Sus scrofa Cleavage stimulation factor subunit 3 (CSTF3)

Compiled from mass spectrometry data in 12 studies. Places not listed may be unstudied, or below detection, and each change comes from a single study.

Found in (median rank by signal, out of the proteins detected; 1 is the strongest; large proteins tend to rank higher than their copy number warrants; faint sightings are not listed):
- pancreatic ductal organoids [no. 1900 of 8300 (1 study)]
- endometrium [no. 1700 of 5100 (1 study)]
- IPEC-J2 cells (Sus scrofa with Salmonella enterica) [no. 1200 of 2100 (1 study)]
- IPEC-J2 cells [no. 1200 of 2000 (1 study)]
- granulosa cells [no. 1600 of 3100 (1 study)]
- pancreas [no. 2500 of 6500 (2 studies, 2200 to 2800)]
- pituitary gland [no. 2500 of 6400 (1 study)]
- liver [no. 2400 of 5600 (1 study)]
- longissimus dorsi muscle [no. 2700 of 5100 (1 study)]
- lung [no. 3200 of 6100 (1 study)]
- anterior pituitary cells [no. 3300 of 6400 (1 study)]
- lung [no. 3100 of 4600 (1 study)]

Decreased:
- 6 months vs 0 months old, large-body Lijiang pigs — longissimus dorsi muscle of large-body Lijiang pigs — 3-fold (n=3)
- 6 months vs 0 months old, small-body Lijiang pigs — longissimus dorsi muscle of small-body Lijiang pigs — 2.4-fold (n=3)